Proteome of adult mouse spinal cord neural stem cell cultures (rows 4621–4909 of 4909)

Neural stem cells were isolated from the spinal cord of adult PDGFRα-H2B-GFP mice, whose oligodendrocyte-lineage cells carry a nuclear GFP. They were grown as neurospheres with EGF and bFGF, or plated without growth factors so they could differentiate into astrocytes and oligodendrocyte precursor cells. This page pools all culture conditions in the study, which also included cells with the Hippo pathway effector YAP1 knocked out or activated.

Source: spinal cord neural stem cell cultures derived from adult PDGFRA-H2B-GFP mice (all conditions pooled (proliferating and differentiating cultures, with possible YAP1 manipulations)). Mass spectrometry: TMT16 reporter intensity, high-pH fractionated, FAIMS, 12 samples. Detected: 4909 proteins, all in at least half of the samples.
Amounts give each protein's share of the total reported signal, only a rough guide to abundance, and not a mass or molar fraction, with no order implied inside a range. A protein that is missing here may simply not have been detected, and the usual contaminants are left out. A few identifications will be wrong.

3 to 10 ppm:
- Aasdhppt
- Actr8
- Afg2b
- Aftph
- Akap12
- Ankib1
- Ankrd46
- Anks1a
- Ano10
- Atg9a
- Atl2
- Atn1
- B4galnt1
- Bcas3
- Bnip3l
- Cacul1
- Carnmt1
- Cbx4
- Ccdc186
- Ccdc61
- Ccdc92
- Cep350
- Cfap36
- Chlsn
- Ciao3
- Clip1
- Cntf
- Crocc
- Dck
- Ddx51
- Dennd5b
- Dhrsx
- Dicer1
- Dnajc1
- Dock3
- Dock4
- Dop1b
- Dync2i2
- Exosc3
- Fbxo38
- Fmnl2
- Gcat
- Ggcx
- Gpr89
- Gprc5b
- Gtpbp10
- Haus1
- Haus3
- Hdac10
- Helb
- Helz
- Higd1a
- Hk2
- Hsf2
- Ice2
- Ift25
- Igtp
- Il1rap
- Kbtbd7
- Kctd4
- Klhdc2
- Klhl7
- Lix1l
- Lrrfip2
- Lyrm7
- Map3k7
- Mboat7
- Mettl1
- Mettl17
- Mex3a
- Mgat1
- Micall1
- Mtcl1
- Mvb12b
- Ncbp3
- Nfkb1
- Nmnat1
- Nol3
- Nr2c2ap
- Nsd1
- Nsmce1
- Oard1
- Opcml
- Orai1
- Pacs2
- Pacsin3
- Pag1
- Pdzrn3
- Peg3
- Pex11b
- Pfkfb2
- Pias4
- Pitpnm2
- Polr3b
- Ppil4
- Ppm1e
- Ppp2r3a
- Prr36
- Pter
- Ptpdc1
- Rbx1
- Rnf123
- Rundc3a
- Scap
- Scaper
- Scrn3
- Secisbp2
- Selenoi
- Sephs2
- Serinc1
- Slc17a5
- Slc25a19
- Slc38a10
- Slc38a2
- Smg1
- Smpd3
- Snx29
- Sorcs1
- Spin1
- Stard3nl
- Stim1
- Sting1
- Stxbp4
- Syf2
- Syt7
- Taf5
- Tcf20
- Tmem126a
- Tmf1
- Tnrc6a
- Tprg1l
- Ttc28
- Ttl
- Txndc15
- Uap1
- Ubr3
- Uprt
- Usp34
- Vps13a
- Wac
- Wdr35
- Wrap53
- Zbtb11
- Zbtb33
- Zfand6
- Zfyve21
- Zhx2
- Zkscan1/Znf569
- Znf592

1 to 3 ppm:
- Adat2
- Akt3
- Aldh16a1
- Arl14ep
- Brd8
- Brsk2
- Cacfd1
- Calcoco1
- Ccdc136
- Ccdc88c
- Chuk
- Cspg4
- Cstf2t
- Cuedc1
- Dipk2a
- Dlg5
- Dnmbp
- Dpf1
- Dpy19l4
- Epb41l1
- Eral1
- Ezh2
- Fbxo3
- Gigyf1
- Gpat4
- Gpatch1
- Gria4
- Grpel2
- Haus5
- Heca
- Hook1
- Hypk
- Ice1
- Ift122
- Igfbp2
- Itprid2
- Jarid2
- Kank4
- Kcnab2/Kcnab1
- Kdm5b
- Klc2
- Kti12
- Lamtor1
- Limch1
- Limk2
- Mark2
- Med13
- Med8
- Mettl21A
- Mical1
- Mov10
- Mphosph8
- Mrpl49
- Mvp
- Ncor1
- Neto2
- Nfatc4/Nfatc1/Nfatc2/…
- Ngef
- Nop53
- Ntn1
- Ogfod1
- Palm
- Pex5
- Phka1
- Pigq
- Pisd
- Pla2g6
- Ppp6r2
- Prr12
- Uncharacterized protein KIAA0930 homolog (Q3UE31)
- Rabl6
- Ranbp10
- Rbmx2
- Rcbtb1
- Rchy1
- Rcl1
- Rgl3
- Rlim
- Scnm1
- Sec24d
- Sgpp1
- Sh2b1
- Slain2
- Slc24a3
- Slc35f1
- Slc39a12
- Smap2
- Spata2
- Stx6
- Synj2bp
- Tab2
- Tbk1
- Trappc10
- Trim3
- Trim44
- Trmt61a
- Trub1
- Tspan15
- Ttc33
- U2af1l4
- Ugt1a6
- Wdr74
- Yap1
- Zfyve26
- Znf687

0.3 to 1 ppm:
- Afap1l2
- Akap5
- Bet1l
- Brsk1
- Cdk2
- Daxx
- Dennd1b
- Dennd6a
- Dlg3
- Dph7
- Extl3
- Kpna6
- Noc4l
- Obsl1
- Otud6b
- P3h1
- Plcl1
- Plod2
- Plppr1
- Pnkd
- Rnf126
- Slu7
- Snx33
- Spg11
- Tubgcp5
- Tut7
- Vps26c
- Wdfy2
- Zmym3
- Znf511
- Zw10

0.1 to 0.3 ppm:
- Cyb5d2
- Pstpip2
- Yipf3
- Znf106